== SM 50:2;O3 ==

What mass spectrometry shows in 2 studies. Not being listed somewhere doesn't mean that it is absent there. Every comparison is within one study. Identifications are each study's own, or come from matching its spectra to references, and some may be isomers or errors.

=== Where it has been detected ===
- aortic valve (Homo sapiens) | 1 study
- kidney (Mus musculus) | 1 study

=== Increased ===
- tricuspid aortic valve tissue from female patients with fibro-calcific aortic valve disease; fibrotic vs mildly diseased section: 6.3× (n=6)
- tricuspid aortic valve tissue from female patients with fibro-calcific aortic valve disease; calcific vs mildly diseased section: 7.1× (n=6)
- tricuspid aortic valve tissue from male patients with fibro-calcific aortic valve disease; calcific vs mildly diseased section: 2.8× (n=8)